rpsR (30S ribosomal protein S18) in Aggregatibacter aphrophilus

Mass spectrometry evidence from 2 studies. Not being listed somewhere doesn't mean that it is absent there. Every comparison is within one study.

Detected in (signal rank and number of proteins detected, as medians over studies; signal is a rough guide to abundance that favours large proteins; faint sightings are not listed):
cultured cells [no. 250 of 1600 (1 study)]
HGEK-16 gingival keratinocytes (Homo sapiens with Aggregatibacter aphrophilus) [no. 2200 of 3300 (1 study)]

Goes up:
HK83 Δtle5 Δglh vs wild-type HK83, both with A. actinomycetemcomitans JP2, in immortalized human gingival keratinocyte HGEK-16 cells: 2.4× (n=6)